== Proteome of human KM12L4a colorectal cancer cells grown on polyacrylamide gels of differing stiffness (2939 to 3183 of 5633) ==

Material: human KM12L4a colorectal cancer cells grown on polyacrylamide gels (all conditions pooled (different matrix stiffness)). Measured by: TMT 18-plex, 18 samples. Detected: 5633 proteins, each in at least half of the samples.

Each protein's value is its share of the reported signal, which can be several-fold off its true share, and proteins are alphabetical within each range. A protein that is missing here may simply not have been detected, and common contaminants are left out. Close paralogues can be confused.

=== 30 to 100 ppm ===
  ABCB7 – Iron-sulfur clusters transporter ABCB7, mitochondrial
  ABCC1 – Multidrug resistance-associated protein 1
  ABHD12 – Lysophosphatidylserine lipase ABHD12
  ACOT8 – Acyl-coenzyme A thioesterase 8
  ACP6 – Lysophosphatidic acid phosphatase type 6
  ACTR10 – Actin-related protein 10
  ACY1 – Aminoacylase-1
  AGFG1 – Arf-GAP domain and FG repeat-containing protein 1
  AGR3 – Anterior gradient protein 3
  AKT1 – RAC-alpha serine/threonine-protein kinase
  ALKBH5 – RNA demethylase ALKBH5
  ANAPC2 – Anaphase-promoting complex subunit 2
  APPL1 – DCC-interacting protein 13-alpha
  APTX – Aprataxin
  ARFGEF3 – Brefeldin A-inhibited guanine nucleotide-exchange protein 3
  ARHGEF11 – Rho guanine nucleotide exchange factor 11
  ARPC5L – Actin-related protein 2/3 complex subunit 5-like protein
  ARRB1 – Beta-arrestin-1
  ASAH1 – Acid ceramidase
  ASCC1 – Activating signal cointegrator 1 complex subunit 1
  ASF1A – Histone chaperone ASF1A
  ATP5MF – ATP synthase F(0) complex subunit f, mitochondrial
  ATP6V0D1 – V-type proton ATPase subunit d 1
  BCAR1 – Breast cancer anti-estrogen resistance protein 1
  BCKDHB – 2-oxoisovalerate dehydrogenase subunit beta, mitochondrial
  BLTP3B – Bridge-like lipid transfer protein family member 3B
  BRD2 – Bromodomain-containing protein 2
  BTAF1 – TATA-binding protein-associated factor 172
  BUB1B – Mitotic checkpoint serine/threonine-protein kinase BUB1 beta
  C1GALT1 – Glycoprotein-N-acetylgalactosamine 3-beta-galactosyltransferase 1
  C2CD5 – C2 domain-containing protein 5
  C8orf33 – UPF0488 protein C8orf33
  CCDC59 – Thyroid transcription factor 1-associated protein 26
  CDC42BPA – Serine/threonine-protein kinase MRCK alpha
  CERS2 – Ceramide synthase 2
  CHCHD2/CHCHD2P9 – Coiled-coil-helix-coiled-coil-helix domain-containing protein 2
  CHMP2A – Charged multivesicular body protein 2a
  CHTF8 – Chromosome transmission fidelity protein 8 homolog
  CIAO2A – Cytosolic iron-sulfur assembly component 2A
  COG8 – Conserved oligomeric Golgi complex subunit 8
  COPE – Coatomer subunit epsilon
  COPZ1 – Coatomer subunit zeta-1
  CREBBP – CREB-binding protein
  CRLF3 – Cytokine receptor-like factor 3
  CRYL1 – Lambda-crystallin homolog
  CSTB – Cystatin-B
  CTBP1 – C-terminal-binding protein 1
  CTSC – Dipeptidyl peptidase 1
  D2HGDH – D-2-hydroxyglutarate dehydrogenase, mitochondrial
  DDX20 – Probable ATP-dependent RNA helicase DDX20
  DEF6 – Differentially expressed in FDCP 6 homolog
  DENR – Density-regulated protein
  DHX36 – ATP-dependent DNA/RNA helicase DHX36
  DIABLO – Diablo IAP-binding mitochondrial protein
  DLGAP4 – Disks large-associated protein 4
  DLGAP5 – Disks large-associated protein 5
  EAPP – E2F-associated phosphoprotein
  EBP – 3-beta-hydroxysteroid-Delta(8),Delta(7)-isomerase
  ECI1 – Enoyl-CoA delta isomerase 1, mitochondrial
  ELP1 – Elongator complex protein 1
  ENDOD1 – Endonuclease domain-containing 1 protein
  EOGT – EGF domain-specific O-linked N-acetylglucosamine transferase
  ERGIC2 – Endoplasmic reticulum-Golgi intermediate compartment protein 2
  ERI3 – ERI1 exoribonuclease 3
  ETHE1 – Persulfide dioxygenase ETHE1, mitochondrial
  EXOC3 – Exocyst complex component 3
  FAM111A – Serine protease FAM111A
  FAM118B – Protein FAM118B
  FAM83B – Protein FAM83B
  FAM98A – Protein FAM98A
  FN3K – Fructosamine-3-kinase
  FN3KRP – Ketosamine-3-kinase
  FOXO6/FOXO1/FOXO4 – Forkhead box protein O6
  FRYL – Protein furry homolog-like
  FUBP1 – Far upstream element-binding protein 1
  FUNDC2 – FUN14 domain-containing protein 2
  GCC1 – GRIP and coiled-coil domain-containing protein 1
  GLTP – Glycolipid transfer protein
  GNA13 – Guanine nucleotide-binding protein subunit alpha-13
  GNPAT – Dihydroxyacetone phosphate acyltransferase
  GOLGA1 – Golgin subfamily A member 1
  GSDMB – Gasdermin-B
  GSTCD – Glutathione S-transferase C-terminal domain-containing protein
  GSTT2/GSTT2B – Glutathione S-transferase theta-2
  GSTZ1 – Maleylacetoacetate isomerase
  GTF2E1 – General transcription factor IIE subunit 1
  GTF2H4 – General transcription factor IIH subunit 4
  GUK1 – Guanylate kinase
  HEATR5B – HEAT repeat-containing protein 5B
  HECTD1 – E3 ubiquitin-protein ligase HECTD1
  HECTD3 – E3 ubiquitin-protein ligase HECTD3
  HS1BP3 – HCLS1-binding protein 3
  IFT81 – Intraflagellar transport protein 81 homolog
  IL18 – Interleukin-18
  IMP4 – U3 small nucleolar ribonucleoprotein protein IMP4
  INCENP – Inner centromere protein
  INPPL1 – Phosphatidylinositol 3,4,5-trisphosphate 5-phosphatase 2
  INSR – Insulin receptor
  INTS4 – Integrator complex subunit 4
  ITPR3 – Inositol 1,4,5-trisphosphate-gated calcium channel ITPR3
  ITSN1 – Intersectin-1
  JMJD1C – Probable JmjC domain-containing histone demethylation protein 2C
  KGD4 – Alpha-ketoglutarate dehydrogenase component 4
  KLHDC4 – Kelch domain-containing protein 4
  LIN7C/LIN7A – Protein lin-7 homolog C
  LLGL1 – Lethal(2) giant larvae protein homolog 1
  LSM14B – Protein LSM14 homolog B
  LYRM7 – Complex III assembly factor LYRM7
  MAOA – Amine oxidase [flavin-containing] A
  MAP2K4 – Dual specificity mitogen-activated protein kinase kinase 4
  MAP2K7 – Dual specificity mitogen-activated protein kinase kinase 7
  MAP4K5 – Mitogen-activated protein kinase kinase kinase kinase 5
  MAPRE3 – Microtubule-associated protein RP/EB family member 3
  MCUR1 – Mitochondrial calcium uniporter regulator 1
  MED14 – Mediator of RNA polymerase II transcription subunit 14
  MED6 – Mediator of RNA polymerase II transcription subunit 6
  MIER1 – Mesoderm induction early response protein 1
  MMGT1 – ER membrane protein complex subunit 5
  MRPL13 – Large ribosomal subunit protein uL13m
  MRPL16 – Large ribosomal subunit protein uL16m
  MRPL22 – Large ribosomal subunit protein uL22m
  MRPS11 – Small ribosomal subunit protein uS11m
  MRPS25 – Small ribosomal subunit protein mS25
  MTHFR – Methylenetetrahydrofolate reductase (NADPH)
  MTM1 – Myotubularin
  NAA20 – N-alpha-acetyltransferase 20
  NAB1 – NGFI-A-binding protein 1
  NAGK – N-acetyl-D-glucosamine kinase
  NBAS – NBAS subunit of NRZ tethering complex
  NCBP3 – Nuclear cap-binding protein subunit 3
  NELFB – Negative elongation factor B
  NEU1 – Sialidase-1
  NHERF2 – Na(+)/H(+) exchange regulatory cofactor NHE-RF2
  NOC4L – Nucleolar complex protein 4 homolog
  NSMCE1 – Non-structural maintenance of chromosomes element 1 homolog
  NTRK1 – High affinity nerve growth factor receptor
  NUP43 – Nucleoporin Nup43
  OAS3 – 2'-5'-oligoadenylate synthase 3
  ORC4 – Origin recognition complex subunit 4
  OSBPL11 – Oxysterol-binding protein-related protein 11
  OTULIN – Ubiquitin thioesterase otulin
  PCDH17 – Protocadherin-17
  PCIF1 – mRNA (2'-O-methyladenosine-N(6)-)-methyltransferase
  PDSS2 – All trans-polyprenyl-diphosphate synthase PDSS2
  PECR – Peroxisomal trans-2-enoyl-CoA reductase
  PFDN2 – Prefoldin subunit 2
  PFKFB2 – 6-phosphofructo-2-kinase/fructose-2,6-bisphosphatase 2
  PHF23 – PHD finger protein 23
  PHKB – Phosphorylase b kinase regulatory subunit beta
  PHYH – Phytanoyl-CoA dioxygenase, peroxisomal
  PLA2G4A – Cytosolic phospholipase A2
  PLCB4 – 1-phosphatidylinositol 4,5-bisphosphate phosphodiesterase beta-4
  PLCG1 – 1-phosphatidylinositol 4,5-bisphosphate phosphodiesterase gamma-1
  PLD2 – Phospholipase D2
  PLEKHA7 – Pleckstrin homology domain-containing family A member 7
  PPP1R9B – Neurabin-2
  PPP6R1 – Serine/threonine-protein phosphatase 6 regulatory subunit 1
  PRKAB1 – 5'-AMP-activated protein kinase subunit beta-1
  PRKAG1 – 5'-AMP-activated protein kinase subunit gamma-1
  PRKCD – Protein kinase C delta type
  PROM1 – Prominin-1
  PRPF39 – Pre-mRNA-processing factor 39
  PRRC2B – Protein PRRC2B
  PUS7L – Pseudouridylate synthase PUS7L
  PWP2 – Periodic tryptophan protein 2 homolog
  QRSL1 – Glutamyl-tRNA(Gln) amidotransferase subunit A, mitochondrial
  RAB25 – Ras-related protein Rab-25
  RAB5A – Ras-related protein Rab-5A
  RABEP2 – Rab GTPase-binding effector protein 2
  RBBP9 – Serine hydrolase RBBP9
  REL – Proto-oncogene c-Rel
  REXO2 – Oligoribonuclease, mitochondrial
  RIOK1 – Serine/threonine-protein kinase RIO1
  RIOK3 – Serine/threonine-protein kinase RIO3
  RIPK1 – Receptor-interacting serine/threonine-protein kinase 1
  RRAGC – Ras-related GTP-binding protein C
  RRM2B – Ribonucleoside-diphosphate reductase subunit M2 B
  RRP36 – Ribosomal RNA processing protein 36 homolog
  RRP8 – Ribosomal RNA-processing protein 8
  SAAL1 – Protein SAAL1
  SACS – Sacsin
  SAR1A – Small COPII coat GTPase SAR1A
  SARG – Specifically androgen-regulated gene protein
  SCAMP4 – Secretory carrier-associated membrane protein 4
  SCIN – Scinderin
  SELENBP1 – Methanethiol oxidase
  SERINC3 – Serine incorporator 3
  SH3BGRL2 – SH3 domain-binding glutamic acid-rich-like protein 2
  SH3GL1 – Endophilin-A2
  SHFL – Shiftless antiviral inhibitor of ribosomal frameshifting protein
  SLC16A3 – Monocarboxylate transporter 4
  SLC17A5 – Sialin
  SMN1 – Survival motor neuron protein
  SNRPD1 – Small nuclear ribonucleoprotein Sm D1
  SPECC1L – Cytospin-A
  SPTY2D1 – Protein SPT2 homolog
  SRGAP1 – SLIT-ROBO Rho GTPase-activating protein 1
  ST14 – Suppressor of tumorigenicity 14 protein
  STK38 – Serine/threonine-protein kinase 38
  STRN – Striatin
  SUN2 – SUN domain-containing protein 2
  TACC3 – Transforming acidic coiled-coil-containing protein 3
  TAF12 – Transcription initiation factor TFIID subunit 12
  TAP2 – Antigen peptide transporter 2
  TATDN1 – Deoxyribonuclease TATDN1
  TBC1D24 – TBC1 domain family member 24
  TBL3 – Transducin beta-like protein 3
  TBXAS1 – Thromboxane-A synthase
  TCAF1 – TRPM8 channel-associated factor 1
  THOC1 – THO complex subunit 1
  TIGAR – Fructose-2,6-bisphosphatase TIGAR
  TIMM21 – Mitochondrial import inner membrane translocase subunit Tim21
  TMED5 – Transmembrane emp24 domain-containing protein 5
  TMEM11 – Transmembrane protein 11, mitochondrial
  TMEM165 – Putative divalent cation/proton antiporter TMEM165
  TMX3 – Protein disulfide-isomerase TMX3
  TRAF2 – TNF receptor-associated factor 2
  TTC38 – Tetratricopeptide repeat protein 38
  TTK – Dual specificity protein kinase TTK
  TUBB2A/TUBB2B – Tubulin beta-2A chain
  TUBB3 – Tubulin beta-3 chain
  TUBB6 – Tubulin beta-6 chain
  UBE2N/UBE2NL – Ubiquitin-conjugating enzyme E2 N
  UBE4A – Ubiquitin conjugation factor E4 A
  UBLCP1 – Ubiquitin-like domain-containing CTD phosphatase 1
  UQCRFS1/UQCRFS1P1 – Cytochrome b-c1 complex subunit Rieske, mitochondrial
  UROD – Uroporphyrinogen decarboxylase
  USF2/USF1 – Upstream stimulatory factor 2
  USP36 – Ubiquitin carboxyl-terminal hydrolase 36
  UTP6 – U3 small nucleolar RNA-associated protein 6 homolog
  UXT – Protein UXT
  VAMP8 – Vesicle-associated membrane protein 8
  VKORC1 – Vitamin K epoxide reductase complex subunit 1
  VPS11 – Vacuolar protein sorting-associated protein 11 homolog
  WASHC4 – WASH complex subunit 4
  WDFY1 – WD repeat and FYVE domain-containing protein 1
  WDR46 – WD repeat-containing protein 46
  WDR75 – WD repeat-containing protein 75
  WDR77 – Methylosome protein WDR77
  XRCC4 – DNA repair protein XRCC4
  YJU2 – Splicing factor YJU2
  ZC3HC1 – Zinc finger C3HC-type protein 1
  ZDHHC5 – Palmitoyltransferase ZDHHC5
  ZMYM3 – Zinc finger MYM-type protein 3
  ZNF808 – Zinc finger protein 808